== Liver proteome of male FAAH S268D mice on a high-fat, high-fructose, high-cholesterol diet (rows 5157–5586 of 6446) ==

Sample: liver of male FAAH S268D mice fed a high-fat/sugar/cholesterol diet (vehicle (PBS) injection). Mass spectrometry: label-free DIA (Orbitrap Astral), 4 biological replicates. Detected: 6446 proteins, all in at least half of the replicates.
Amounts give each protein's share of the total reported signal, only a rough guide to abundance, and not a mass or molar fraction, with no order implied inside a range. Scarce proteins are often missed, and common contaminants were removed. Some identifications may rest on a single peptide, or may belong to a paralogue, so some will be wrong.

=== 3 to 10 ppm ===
Protein Abitram (Abitram) [Q80ZQ9]; AarF domain-containing protein kinase 1 (Adck1) [Q9D0L4]; Apolipoprotein F (Apof) [Q91V80]; Rho GTPase-activating protein 42 (Arhgap42) [B2RQE8]; T-cell ecto-ADP-ribosyltransferase 1 (Art2a) [P17981]; All-trans retinoic acid-induced differentiation factor (Atraid) [Q6PGD0]; Caspase recruitment domain-containing protein 19 (Card19) [Q9D1I2]; Cell division cycle protein 16 homolog (Cdc16) [Q8R349]; Protein cornichon homolog 4 (Cnih4) [Q9CX13]; Casein kinase I isoform gamma-3 (Csnk1g3) [Q8C4X2].
RNA polymerase-associated protein CTR9 homolog (Ctr9) [Q62018]; Homeobox protein cut-like 1 (Cux1) [P53564]; DDB1- and CUL4-associated factor 1 (Dcaf1) [Q80TR8]; Probable ATP-dependent RNA helicase DDX27 (Ddx27) [Q921N6]; Probable ATP-dependent RNA helicase DDX28 (Ddx28) [Q9CWT6]; DIS3-like exonuclease 1 (Dis3l) [Q8C0S1]; Deoxynucleotidyltransferase terminal-interacting protein 2 (Dnttip2) [Q8R2M2]; Egl nine homolog 1 (Egln1) [Q91YE3]; Cytosolic endo-beta-N-acetylglucosaminidase (Engase) [Q8BX80]; Transcription factor ETV6 (Etv6) [P97360].
Protein FAM151B (Fam151b) [D3YUE4]; Four and a half LIM domains protein 3 (Fhl3) [Q9R059]; Furin (Furin) [P23188]; Glial fibrillary acidic protein (Gfap) [P03995]; GH3 domain-containing protein (Ghdc) [Q99J23]; Golgi-associated plant pathogenesis-related protein 1 (Glipr2) [Q9CYL5]; Guanine nucleotide-binding protein subunit beta-4 (Gnb4) [P29387]; Guanine nucleotide-binding protein G(I)/G(S)/G(O) subunit gamma-10 (Gng10) [Q9CXP8]; GTP-binding protein 8 (Gtpbp8) [Q9CY28]; Polyamine deacetylase HDAC10 (Hdac10) [Q6P3E7].
Histone deacetylase 2 (Hdac2) [P70288]; Heat shock factor-binding protein 1 (Hsbp1) [Q9CQZ1]; Hyaluronidase-1 (Hyal1) [Q91ZJ9]; Interferon alpha-inducible protein 27-like protein 2B (Ifi27l2b) [Q8VC49]; Immunoglobulin heavy variable V14-3 (Ighv14-3) [A0A075B5R9]; Ig kappa chain V-V region L6 (Igkv14-111) [P01638]; Insulin-induced gene 2 protein (Insig2) [Q91WG1]; Integrator complex subunit 10 (Ints10) [Q8K2A7]; Bifunctional peptidase and (3S)-lysyl hydroxylase Jmjd7 (Jmjd7) [P0C872]; Laminin subunit beta-1 (Lamb1) [P02469].
LanC-like protein 2 (Lancl2) [Q9JJK2]; Lysophosphatidylcholine acyltransferase 2 (Lpcat2) [Q8BYI6]; Microtubule-associated protein tau (Mapt) [P10637]; Alpha-1,3-mannosyl-glycoprotein 2-beta-N-acetylglucosaminyltransferase (Mgat1) [P27808]; [F-actin]-monooxygenase MICAL3 (Mical3) [Q8CJ19]; Myeloid leukemia factor 2 (Mlf2) [Q99KX1]; Vacuolar fusion protein MON1 homolog A (Mon1a) [Q6PDG8]; Metastasis-associated protein MTA1 (Mta1) [Q8K4B0]; Musculoskeletal embryonic nuclear protein 1 (Mustn1) [Q99JI1]; N-alpha-acetyltransferase 40 (Naa40) [Q8VE10].
N-acylethanolamine-hydrolyzing acid amidase (Naaa) [Q9D7V9]; Nuclear receptor corepressor 1 (Ncor1) [Q60974]; Nuclear receptor-binding protein (Nrbp1) [Q99J45]; Purkinje cell protein 4-like protein 1 (Pcp4l1) [Q6W8Q3]; Myomegalin (Pde4dip) [Q80YT7]; Uncharacterized protein KIAA1143 homolog (Q8K039); Ras-related protein Rab-27A (Rab27a) [Q9ERI2]; Ras-related protein Rab-30 (Rab30) [Q923S9]; Ras-related protein Rab-8B (Rab8b) [P61028]; Ras association domain-containing protein 8 (Rassf8) [Q8CJ96].
RanBP-type and C3HC4-type zinc finger-containing protein 1 (Rbck1) [Q9WUB0]; Putative ribosome-binding factor A, mitochondrial (Rbfa) [Q6P3B9]; Ral guanine nucleotide dissociation stimulator-like 3 (Rgl3) [Q3UYI5]; Regulator of MON1-CCZ1 complex (Rmc1) [Q8VC42]; Protein XRP2 (Rp2) [Q9EPK2]; Ribosome production factor 2 homolog (Rpf2) [Q9JJ80]; Ribosomal protein S6 kinase alpha-4 (Rps6ka4) [Q9Z2B9]; Sterile alpha motif domain-containing protein 9-like (Samd9l) [Q69Z37]; Semaphorin-4B (Sema4b) [Q62179]; Semaphorin-4G (Sema4g) [Q9WUH7].
SWI/SNF-related matrix-associated actin-dependent regulator of chromatin subfamily A member 4 (Smarca4) [Q3TKT4]; Single-strand selective monofunctional uracil DNA glycosylase (Smug1) [Q6P5C5]; Syntaxin-binding protein 5 (Stxbp5) [Q8K400]; Protein O-mannosyl-transferase TMTC3 (Tmtc3) [Q8BRH0]; Troponin I, fast skeletal muscle (Tnni2) [P13412]; TOM1-like protein 2 (Tom1l2) [Q5SRX1]; tRNA (guanine(26)-N(2))-dimethyltransferase (Trmt1) [Q3TX08]; Pre-rRNA-processing protein TSR1 homolog (Tsr1) [Q5SWD9]; Ufm1-specific protease 1 (Ufsp1) [Q9CZP0]; Up-regulator of cell proliferation (Urgcp) [Q5NCI0].
Vascular non-inflammatory molecule 3 (Vnn3) [Q9QZ25]; Vacuolar protein sorting-associated protein 54 (Vps54) [Q5SPW0]; WW domain-binding protein 4 (Wbp4) [Q61048]; Integrator complex assembly factor WDR73 (Wdr73) [Q9CWR1]; Zinc finger and BTB domain-containing protein 7A (Zbtb7a) [O88939]; Zinc finger and BTB domain-containing protein 9 (Zbtb9) [Q8CDC7]; Zinc finger protein 830 (Znf830) [Q8R1N0].

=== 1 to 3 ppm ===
RIKEN cDNA 2310061I04 gene (2310061I04Rik) [B8JJ69]; Lysosomal cobalamin transporter ABCD4 (Abcd4) [O89016]; ABI gene family member 3 (Abi3) [Q8BYZ1]; Arf-GAP with coiled-coil, ANK repeat and PH domain-containing protein 2 (Acap2) [Q6ZQK5]; Acylphosphatase-2 (Acyp2) [P56375]; Disintegrin and metalloproteinase domain-containing protein 17 (Adam17) [Q9Z0F8]; Uncharacterized aarF domain-containing protein kinase 5 (Adck5) [Q80V03]; Adenylate cyclase type 9 (Adcy9) [P51830]; Adhesion G protein-coupled receptor E1 (Adgre1) [Q61549]; A-kinase anchor protein 9 (Akap9) [Q70FJ1]; UDP-N-acetylglucosamine transferase subunit ALG13 (Alg13) [Q9D8C3]; Alsin (Als2) [Q920R0]; Protein angel homolog 2 (Angel2) [Q8K1C0]; Ankyrin repeat and MYND domain-containing protein 2 (Ankmy2) [Q3TPE9]; Ankyrin repeat domain-containing protein 40 (Ankrd40) [Q5SUE8]; Annexin A13 (Anxa13) [Q99JG3]; Amine oxidase [copper-containing] 3 (Aoc3) [O70423]; AP-4 complex subunit mu-1 (Ap4m1) [Q9JKC7]; DCC-interacting protein 13-beta (Appl2) [Q8K3G9]; Rho GTPase-activating protein 18 (Arhgap18) [Q8K0Q5]; AT-rich interactive domain-containing protein 1A (Arid1a) [A2BH40]; AT-rich interactive domain-containing protein 1B (Arid1b) [E9Q4N7]; ADP-ribosylation factor-like protein 2 (Arl2) [Q9D0J4]; Autophagy-related protein 9A (Atg9a) [Q68FE2].
V-type proton ATPase subunit S1 (Atp6ap1) [Q9R1Q9]; Probable phospholipid-transporting ATPase IIA (Atp9a) [O70228]; ATP synthase mitochondrial F1 complex assembly factor 2 (Atpaf2) [Q91YY4]; ATP synthase subunit C lysine N-methyltransferase (Atpsckmt) [Q9D1Z3]; Ataxin-3 (Atxn3) [Q9CVD2]; Breast cancer anti-estrogen resistance protein 1 (Bcar1) [Q61140]; Breast cancer anti-estrogen resistance protein 3 homolog (Bcar3) [Q9QZK2]; Branched-chain-amino-acid aminotransferase, mitochondrial (Bcat2) [O35855]; Bridging integrator 3 (Bin3) [Q9JI08]; Ribosome biogenesis protein BOP1 (Bop1) [P97452]; BLOC-1-related complex subunit 6 (Borcs6) [Q9D6W8]; Caspase activity and apoptosis inhibitor 1 (Caap1) [Q8VDY9]; Calcium/calmodulin-dependent protein kinase type 1 (Camk1) [Q91YS8]; Caspase-9 (Casp9) [Q8C3Q9]; E3 ubiquitin-protein ligase CBL (Cbl) [P22682]; Coiled-coil and C2 domain-containing protein 1A (Cc2d1a) [Q8K1A6]; Coiled-coil and C2 domain-containing protein 1B (Cc2d1b) [Q8BRN9]; Coiled-coil domain-containing protein 91 (Ccdc91) [Q9D8L5]; Cadherin-13 (Cdh13) [Q9WTR5]; Cyclin-dependent kinase 13 (Cdk13) [Q69ZA1]; Protein CEBPZOS (Cebpzos) [Q8BTE5]; Chymotrypsin-like elastase family member 1 (Cela1) [Q91X79]; Chymotrypsin-like elastase family member 2A (Cela2a) [P05208]; Cell surface hyaluronidase (Cemip2) [Q5FWI3].
Centrosomal protein 43 (Cep43) [Q66JX5]; Properdin (Cfp) [P11680]; Beta-chimaerin (Chn2) [Q80XD1]; Chromatin accessibility complex protein 1 (Chrac1) [Q9JKP8]; Claudin-1 (Cldn1) [O88551]; C-type lectin domain family 1 member B (Clec1b) [Q9JL99]; Protein cordon-bleu (Cobl) [Q5NBX1]; Conserved oligomeric Golgi complex subunit 6 (Cog6) [Q8R3I3]; Carboxypeptidase B (Cpb1) [B2RS76]; Death domain-containing protein CRADD (Cradd) [O88843]; CREB-regulated transcription coactivator 2 (Crtc2) [Q3U182]; RNA polymerase II subunit A C-terminal domain phosphatase (Ctdp1) [Q7TSG2]; Cytoplasmic tRNA 2-thiolation protein 2 (Ctu2) [Q3U308]; 24-hydroxycholesterol 7-alpha-hydroxylase (Cyp39a1) [Q9JKJ9]; Leydig cell tumor 10 kDa protein homolog (D8Ertd738e) [Q8R1F0]; DALR anticodon-binding domain-containing protein 3 (Dalrd3) [Q6PJN8]; DDB1- and CUL4-associated factor 7 (Dcaf7) [P61963]; Probable ATP-dependent RNA helicase DDX41 (Ddx41) [Q91VN6]; Probable ATP-dependent RNA helicase DDX49 (Ddx49) [Q4FZF3]; ATP-dependent RNA helicase DDX50 (Ddx50) [Q99MJ9]; DENN domain-containing protein 1A (Dennd1a) [Q8K382]; DENN domain-containing protein 5A (Dennd5a) [Q6PAL8]; DnaJ homolog subfamily A member 4 (Dnaja4) [Q9JMC3]; Dedicator of cytokinesis protein 4 (Dock4) [P59764].
Dedicator of cytokinesis protein 8 (Dock8) [Q8C147]; Dual specificity protein phosphatase 22 (Dusp22) [Q99N11]; Segment polarity protein dishevelled homolog DVL-1 (Dvl1) [P51141]; Dymeclin (Dym) [Q8CHY3]; Dynein light chain Tctex-type 1 (Dynlt1) [P51807]; Endonuclease/exonuclease/phosphatase family domain-containing protein 1 (Eepd1) [Q3TGW2]; Ephrin-A1 (Efna1) [P52793]; Eukaryotic translation initiation factor 4E type 2 (Eif4e2) [Q8BMB3]; Eukaryotic translation initiation factor 4E transporter (Eif4enif1) [Q9EST3]; Ectonucleoside triphosphate diphosphohydrolase 8 (Entpd8) [Q8K0L2]; EGF domain-specific O-linked N-acetylglucosamine transferase (Eogt) [Q8BYW9]; Ena/VASP-like protein (Evl) [P70429]; Exocyst complex component 6B (Exoc6b) [A6H5Z3]; Exosome complex component RRP4 (Exosc2) [Q8VBV3]; Interferon-gamma-inducible GTPase Ifgga4 protein (F830016B08Rik) [G3UWE2]; Family with sequence similarity 8, member A1 (Fam8a1) [Q3URQ4]; Fibrillin-1 (Fbn1) [Q61554]; F-box/LRR-repeat protein 20 (Fbxl20) [Q9CZV8]; F-box only protein 21 (Fbxo21) [Q8VDH1]; F-box only protein 38 (Fbxo38) [Q8BMI0]; Low affinity immunoglobulin gamma Fc region receptor III-A (Fcgr4) [A0A0B4J1G0]; F-BAR and double SH3 domains protein 2 (Fchsd2) [Q3USJ8]; Fibrinogen-like protein 1 (Fgl1) [Q71KU9]; Formin-like protein 2 (Fmnl2) [A2APV2].
Dimethylaniline monooxygenase [N-oxide-forming] 4 (Fmo4) [Q8VHG0]; Focadhesin (Focad) [A2AKG8]; Folate receptor beta (Folr2) [Q05685]; FAD-dependent oxidoreductase domain-containing protein 1 (Foxred1) [Q3TQB2]; Transcription factor GATA-4 (Gata4) [Q08369]; Guanylate-binding protein 9 (Gbp9) [Q8BTS3]; Gem-associated protein 5 (Gemin5) [Q8BX17]; Gamma-glutamyl hydrolase (Ggh) [Q9Z0L8]; GTPase IMAP family member 9 (Gimap9) [G3X987]; Alpha-galactosidase A (Gla) [P51569]; Guanine nucleotide-binding protein-like 3 (Gnl3) [Q8CI11]; Golgi phosphoprotein 3-like (Golph3l) [Q8R088]; Glycosylphosphatidylinositol-anchored high density lipoprotein-binding protein 1 (Gpihbp1) [Q9D1N2]; GPN-loop GTPase 1 (Gpn1) [Q8VCE2]; G-protein coupled receptor 39 (Gpr39) [Q5U431]; Golgi pH regulator (Gpr89) [Q8BS95]; Beta-adrenergic receptor kinase 1 (Grk2) [Q99MK8]; H-2 class II histocompatibility antigen, E-B beta chain (H2-Eb1) [P04230]; Tyrosine-protein kinase HCK (Hck) [P08103]; Hepatoma-derived growth factor-related protein 3 (Hdgfl3) [Q9JMG7]; HECT domain E3 ubiquitin protein ligase 4 (Hectd4) [E9Q2E4]; Hematopoietically-expressed homeobox protein Hhex (Hhex) [P43120]; Hepatocyte nuclear factor 1-alpha (Hnf1a) [P22361]; Homer protein homolog 2 (Homer2) [Q9QWW1].
Heat shock 70 kDa protein 12A (Hspa12a) [Q8K0U4]; Interferon-related developmental regulator 2 (Ifrd2) [Q9D8U0]; Immunoglobulin heavy variable 6-3 (Ighv6-3) [A0A075B5T2]; Immunoglobulin kappa variable 12-46 (Igkv12-46) [A0A140T8P6]; Immunoglobulin kappa variable 6-15 (Igkv6-15) [A0A140T8M5]; Immunoglobulin superfamily member 11 (Igsf11) [P0C673]; U3 small nucleolar ribonucleoprotein protein IMP4 (Imp4) [Q8VHZ7]; SOSS complex subunit C (Inip) [Q3TXT3]; Integrator complex subunit 11 (Ints11) [Q9CWS4]; Integrator complex subunit 13 (IntS13) [Q8QZV7]; Integrator complex subunit 2 (Ints2) [Q80UK8]; Integrator complex subunit 4 (Ints4) [Q8CIM8]; Integrator complex subunit 5 (Ints5) [Q8CHT3]; Importin-8 (Ipo8) [Q7TMY7]; Interferon regulatory factor 9 (Irf9) [Q61179]; Integrin alpha-L (Itgal) [P24063]; JmjC domain-containing protein 8 (Jmjd8) [Q3TA59]; Histone acetyltransferase KAT7 (Kat7) [Q5SVQ0]; Lysine-specific demethylase 3B (Kdm3b) [Q6ZPY7]; Inner nuclear membrane protein Man1 (Lemd3) [Q9WU40]; Lipase maturation factor 2 (Lmf2) [Q8C3X8]; Phosphatidate phosphatase LPIN2 (Lpin2) [Q99PI5]; Leucine-rich repeat-containing protein 20 (Lrrc20) [Q8CI70]; E3 ubiquitin-protein ligase LRSAM1 (Lrsam1) [Q80ZI6].
U6 snRNA-associated Sm-like protein LSm5 (Lsm5) [P62322]; Leucine rich adaptor protein 1-like (Lurap1l) [Q8K2P1]; Latexin (Lxn) [P70202]; LysM and putative peptidoglycan-binding domain-containing protein 1 (Lysmd1) [Q9D0E3]; Macoilin (Maco1) [Q7TQE6]; Melanoma-associated antigen D1 (Maged1) [Q9QYH6]; Mitogen-activated protein kinase kinase kinase 2 (Map3k2) [Q61083]; Mitogen-activated protein kinase kinase kinase 20 (Map3k20) [Q9ESL4]; Mitogen-activated protein kinase kinase kinase 4 (Map3k4) [O08648]; MAPK-interacting and spindle-stabilizing protein-like (Mapk1ip1l) [Q8BH93]; Meiosis regulator and mRNA stability factor 1 (Marf1) [Q8BJ34]; Acyl-coenzyme A thioesterase MBLAC2 (Mblac2) [Q8BL86]; Germinal-center associated nuclear protein (Mcm3ap) [Q9WUU9]; DNA replication licensing factor MCM5 (Mcm5) [P49718]; Mediator of RNA polymerase II transcription subunit 15 (Med15) [Q924H2]; eEF1A lysine and N-terminal methyltransferase (Mettl13) [Q91YR5]; 12S rRNA N(4)-cytidine methyltransferase METTL15 (Mettl15) [Q9DCL4]; [F-actin]-monooxygenase MICAL1 (Mical1) [Q8VDP3]; Calcium uptake protein 2, mitochondrial (Micu2) [Q8CD10]; Myeloperoxidase (Mpo) [P11247]; Double-strand break repair protein MRE11 (Mre11) [Q61216]; Large ribosomal subunit protein mL42 (Mrpl42) [Q9CPV3]; Cytochrome c oxidase subunit 3 (mt-Co3) [P00416]; NADH-ubiquinone oxidoreductase chain 1 (Mtnd1) [P03888].
5-taurinomethyluridine-[tRNA] synthase subunit MTO1, mitochondrial (Mto1) [Q923Z3]; Mitochondrial translation release factor in rescue (Mtrfr) [Q80VP5]; Myosin regulatory light chain 11 (Myl11) [P97457]; Myosin regulatory light polypeptide 9 (Myl9) [Q9CQ19]; N-acetylglucosamine-1-phosphodiester alpha-N-acetylglucosaminidase (Nagpa) [Q8BJ48]; Alpha/beta-tubulin-N-acetyltransferase 9 (Nat9) [Q3UG98]; Next to BRCA1 gene 1 protein (Nbr1) [P97432]; Neutrophil cytosol factor 2 (Ncf2) [O70145]; Nuclear distribution protein nudE homolog 1 (Nde1) [Q9CZA6]; Nectin-1 (Nectin1) [Q9JKF6]; Neudesin (Nenf) [Q9CQ45]; Non-homologous end-joining factor 1 (Nhej1) [Q3KNJ2]; Ninjurin-1 (Ninj1) [O70131]; NF-kappa-B inhibitor-interacting Ras-like protein 2 (Nkiras2) [Q9CR56]; RNA-binding protein NOB1 (Nob1) [Q8BW10]; Nucleolar complex protein 2 homolog (Noc2l) [Q9WV70]; Nucleolar protein 8 (Nol8) [Q3UHX0]; Neuritin (Nrn1) [Q8CFV4]; Cytosolic purine 5'-nucleotidase (Nt5c2) [Q3V1L4]; Nucleoporin Nup37 (Nup37) [Q9CWU9]; 2'-5'-oligoadenylate synthase 1A (Oas1a) [P11928]; OTU domain-containing protein 7B (Otud7b) [B2RUR8]; Ig kappa chain V-II region 26-10 (P01631); MLV-related proviral Env polyprotein (P10404).
Putative monooxygenase p33MONOX (P33monox) [Q9DBN4]; Phosphofurin acidic cluster sorting protein 1 (Pacs1) [Q8K212]; Paladin (Pald1) [P70261]; Pantothenate kinase 3 (Pank3) [Q8R2W9]; Poly(A) polymerase alpha (Papola) [Q61183]; Protein mono-ADP-ribosyltransferase PARP16 (Parp16) [Q7TMM8]; InaD-like protein (Patj) [Q63ZW7]; Pre-mRNA cleavage complex 2 protein Pcf11 (Pcf11) [G3X9Z4]; High affinity cAMP-specific and IBMX-insensitive 3',5'-cyclic phosphodiesterase 8A (Pde8a) [O88502]; PDZ and LIM domain protein 7 (Pdlim7) [Q3TJD7]; Peroxisome assembly protein 12 (Pex12) [Q8VC48]; Phosphorylase b kinase regulatory subunit alpha, skeletal muscle isoform (Phka1) [P18826]; Phosphatidylinositol 4,5-bisphosphate 3-kinase catalytic subunit alpha isoform (Pik3ca) [P42337]; Phosphatidylinositol 4,5-bisphosphate 3-kinase catalytic subunit beta isoform (Pik3cb) [Q8BTI9]; 1-phosphatidylinositol 4,5-bisphosphate phosphodiesterase beta-1 (Plcb1) [Q9Z1B3]; Pleckstrin (Plek) [Q9JHK5]; Procollagen-lysine,2-oxoglutarate 5-dioxygenase 1 (Plod1) [Q9R0E2]; Pancreatic triacylglycerol lipase (Pnlip) [Q6P8U6]; Purine nucleoside phosphorylase (Pnp2) [Q9D8C9]; Patatin-like phospholipase domain-containing protein 6 (Pnpla6) [Q3TRM4]; Processing of 1, ribonuclease P/MRP family, (S. cerevisiae) (Pop1) [Q8K205]; Suppressor of SWI4 1 homolog (Ppan) [Q91YU8]; E3 ubiquitin-protein ligase PPP1R11 (Ppp1r11) [Q8K1L5]; Nuclear inhibitor of protein phosphatase 1 (Ppp1r8) [Q8R3G1].
Neurabin-2 (Ppp1r9b) [Q6R891]; cGMP-dependent protein kinase 1 (Prkg1) [P0C605]; Protein arginine N-methyltransferase 3 (Prmt3) [Q922H1]; Protein arginine N-methyltransferase 9 (Prmt9) [Q3U3W5]; Pre-mRNA-splicing factor 38A (Prpf38a) [Q4FK66]; PH and SEC7 domain-containing protein 3 (Psd3) [Q2PFD7]; Proteasome assembly chaperone 3 (Psmg3) [Q9CZH3]; Proteasome assembly chaperone 4 (Psmg4) [P0C7N9]; Proline-serine-threonine phosphatase-interacting protein 2 (Pstpip2) [Q99M15]; Receptor-type tyrosine-protein phosphatase alpha (Ptpra) [P18052]; Pumilio homolog 3 (Pum3) [Q8BKS9]; tRNA pseudouridine synthase Pus10 (Pus10) [Q9D3U0]; Pseudouridylate synthase 7 homolog (Pus7) [Q91VU7]; Poliovirus receptor (Pvr) [Q8K094]; Peroxidasin homolog (Pxdn) [Q3UQ28]; Uncharacterized protein C1orf198 homolog (Q8C3W1); UPF0449 protein C19orf25 homolog (Q9D7E4); Ras-related protein Rab-12 (Rab12) [P35283]; Ral GTPase-activating protein subunit alpha-2 (Ralgapa2) [A3KGS3]; Ras-related protein Rap-2a (Rap2a) [Q80ZJ1]; RNA-binding protein 28 (Rbm28) [Q8CGC6]; RNA-binding protein 42 (Rbm42) [Q91V81]; RNA-binding protein 5 (Rbm5) [Q91YE7]; RNA binding motif protein 6 (Rbm6) [Q3ULB0].
RCC1-like G exchanging factor-like protein (Rcc1l) [Q9CYF5]; RING finger and CHY zinc finger domain-containing protein 1 (Rchy1) [Q9CR50]; RNA 3'-terminal phosphate cyclase-like protein (Rcl1) [Q9JJT0]; Replication factor C subunit 3 (Rfc3) [Q8R323]; Rhophilin-2 (Rhpn2) [Q8BWR8]; Chaperone Ric-8A (Ric8a) [Q3TIR3]; E3 ubiquitin-protein ligase RMND5A (Rmnd5a) [Q80YQ8]; Ribonuclease H2 subunit B (Rnaseh2b) [Q80ZV0]; RING-box protein 2 (Rnf7) [Q9WTZ1]; Ribose-5-phosphate isomerase (Rpia) [P47968]; Ribonucleoside-diphosphate reductase large subunit (Rrm1) [P07742]; RRP15-like protein (Rrp15) [Q9CYX7]; Remodeling and spacing factor 1 (Rsf1) [E9PWW9]; RNA 3'-terminal phosphate cyclase (RtcA) [Q9D7H3]; Receptor-transporting protein 4 (Rtp4) [Q9ER80]; RUN domain-containing protein 3A (Rundc3a) [O08576]; SAP30-binding protein (Sap30bp) [Q02614]; SAM and SH3 domain-containing protein 1 (Sash1) [P59808]; Protein strawberry notch homolog 1 (Sbno1) [Q689Z5]; Selenoprotein H (Selenoh) [Q3UQA7]; N-lysine methyltransferase SETD6 (Setd6) [Q9CWY3]; SH3 and multiple ankyrin repeat domains protein 3 (Shank3) [Q4ACU6]; Sharpin (Sharpin) [Q91WA6]; SH2 domain-containing adapter protein B (Shb) [Q6PD21].
Signal-induced proliferation-associated 1-like protein 1 (Sipa1l1) [Q8C0T5]; Sickle tail protein (Skt) [A2AQ25]; Choline transporter-like protein 2 (Slc44a2) [Q8BY89]; Mothers against decapentaplegic homolog 4 (Smad4) [P97471]; Small acidic protein (Smap) [Q9R0P4]; E3 ubiquitin-protein ligase SMURF2 (Smurf2) [A2A5Z6]; Sorting nexin-17 (Snx17) [Q8BVL3]; Son of sevenless homolog 1 (Sos1) [Q62245]; 28S rRNA (uridine-N(3))-methyltransferase (Spout1) [Q3UHX9]; Secreted phosphoprotein 24 (Spp2) [Q8K1I3]; S1 RNA-binding domain-containing protein 1 (Srbd1) [Q497V5]; Polyprenal reductase (Srd5a3) [Q9WUP4]; SLIT-ROBO Rho GTPase-activating protein 2 (Srgap2) [Q91Z67]; SRSF protein kinase 1 (Srpk1) [O70551]; STAM-binding protein (Stambp) [Q9CQ26]; StAR-related lipid transfer protein 4 (Stard4) [Q99JV5]; Serine/threonine-protein kinase 3 (Stk3) [Q9JI10]; STE20-related kinase adapter protein beta (Stradb) [Q8K4T3]; Inactive C-alpha-formylglycine-generating enzyme 2 (Sumf2) [Q8BPG6]; Tyrosine-protein kinase SYK (Syk) [P48025]; Synaptopodin (Synpo) [Q8CC35]; TBC1 domain family member 23 (Tbc1d23) [Q8K0F1]; T-cell activation inhibitor, mitochondrial (TCAIM) [Q66JZ4]; T-complex protein 11-like protein 2 (Tcp11l2) [Q8K1H7].
Tyrosyl-DNA phosphodiesterase 2 (Tdp2) [Q9JJX7]; Telomerase protein component 1 (Tep1) [P97499]; Dimethyladenosine transferase 1, mitochondrial (Tfb1m) [Q8JZM0]; Transducin-like enhancer protein 3 (Tle3) [Q08122]; E3 ubiquitin-protein ligase TM129 (Tmem129) [Q8K304]; Transmembrane protein 150A (Tmem150a) [Q91WN2]; Transmembrane protein 176B (Tmem176b) [Q9R1Q6]; Transmembrane protein 209 (Tmem209) [Q8BRG8]; Transmembrane protein 41A (Tmem41a) [Q9D8U2]; Mechanosensitive cation channel TMEM63A (Tmem63a) [Q91YT8]; Transmembrane protein with metallophosphoesterase domain (Tmppe) [D3Z286]; Tripartite motif-containing protein 2 (Trim2) [Q9ESN6]; tRNA (adenine(58)-N(1))-methyltransferase non-catalytic subunit TRM6 (Trmt6) [Q8CE96]; tRNA (adenine(58)-N(1))-methyltransferase catalytic subunit TRMT61A (Trmt61a) [Q80XC2]; Tetratricopeptide repeat protein 5 (Ttc5) [Q99LG4]; Tetratricopeptide repeat protein 9C (Ttc9c) [Q810A3]; Gamma-tubulin complex component 2 (Tubgcp2) [Q921G8]; Thioredoxin-like protein 4B (Txnl4b) [Q8BUH1]; S-adenosyl-L-methionine-dependent tRNA 4-demethylwyosine synthase TYW1 (Tyw1) [Q8BJM7]; Uveal autoantigen with coiled-coil domains and ankyrin repeats (Uaca) [Q8CGB3]; Uridine-cytidine kinase-like 1 (Uckl1) [Q91YL3]; Uracil phosphoribosyltransferase homolog (Uprt) [B1AVZ0]; Upstream stimulatory factor 2 (Usf2) [Q64705]; Ubiquitin carboxyl-terminal hydrolase 38 (Usp38) [Q8BW70].
Ubiquitin carboxyl-terminal hydrolase 40 (Usp40) [Q8BWR4]; Ubiquitin carboxyl-terminal hydrolase 46 (Usp46/Usp12) [P62069]; U3 small nucleolar RNA-associated protein 14 homolog A (Utp14a) [Q640M1]; U3 small nucleolar RNA-associated protein 6 homolog (Utp6) [Q8VCY6]; UV radiation resistance-associated protein (Uvrag) [Q8K245]; Vesicle-associated membrane protein 4 (Vamp4) [O70480]; Vacuolar ATPase assembly protein VMA12 (Vma12) [Q5SYH2]; Vacuolar protein sorting-associated protein 37A (Vps37a) [Q8CHS8]; Vacuolar protein sorting-associated protein 37B (Vps37b) [Q8R0J7]; Syndetin (Vps50) [Q8CI71]; Vacuolar protein sorting-associated protein 53 homolog (Vps53) [Q8CCB4]; Serine/threonine-protein kinase VRK3 (Vrk3) [Q8K3G5]; von Willebrand factor (Vwf) [Q8CIZ8]; WW domain-containing adapter protein with coiled-coil (Wac) [Q924H7]; WD repeat and FYVE domain-containing protein 2 (Wdfy2) [Q8BUB4]; WD repeat and FYVE domain-containing protein 3 (Wdfy3) [Q6VNB8]; WD repeat domain 36 (Wdr36) [Q3TAQ9]; WD repeat-containing protein 44 (Wdr44) [Q6NVE8]; WD repeat-containing protein 46 (Wdr46) [Q9Z0H1]; WD repeat-containing protein 7 (Wdr7) [Q920I9]; Protein Wiz (Wiz) [O88286]; Protein KIBRA (Wwc1) [Q5SXA9]; WW domain-containing oxidoreductase (Wwox) [Q91WL8]; E3 ubiquitin-protein ligase XIAP (Xiap) [Q60989].
Protein YIPF6 (Yipf6) [Q8BR70]; Protein yippee-like 5 (Ypel5) [P62700]; Zinc finger CCCH type containing 7B (Zc3h7b) [F8VPP8]; AN1-type zinc finger protein 3 (Zfand3) [Q497H0]; Zinc finger FYVE domain-containing protein 21 (Zfyve21) [Q8VCM3]; Zinc finger protein 593 (Znf593) [Q9DB42]; Zinc-regulated GTPase metalloprotein activator 1 (Zng1) [Q8VEH6].